== orf19.8079, TIGR01456 family HAD hydrolase in Candida albicans ==

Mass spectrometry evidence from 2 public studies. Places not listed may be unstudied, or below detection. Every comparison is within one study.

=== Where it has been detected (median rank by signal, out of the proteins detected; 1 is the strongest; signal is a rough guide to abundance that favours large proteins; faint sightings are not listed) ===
cultured cells: rank 2000 of 3300 (1 study)
bone marrow-derived macrophages (Mus musculus with Candida albicans): rank 4700 of 9300 (1 study)

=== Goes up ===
Candida albicans SC5314 cells; YNB-NAG vs YNB minimal medium: 2.1x (n=4)